Plasmodium falciparum PF3D7_0518000 – NOSIP domain-containing protein, putative

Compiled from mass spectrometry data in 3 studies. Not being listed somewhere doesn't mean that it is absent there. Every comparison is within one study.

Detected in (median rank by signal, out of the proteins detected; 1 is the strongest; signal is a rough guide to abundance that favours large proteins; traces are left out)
asexual blood stage (Plasmodium falciparum with Homo sapiens) [no. 2400 of 5900 (1 study)]
gametocytes [no. 2400 of 4700 (1 study)]
cultured cells [no. 2300 of 3800 (2 studies, 1800 to 2700)]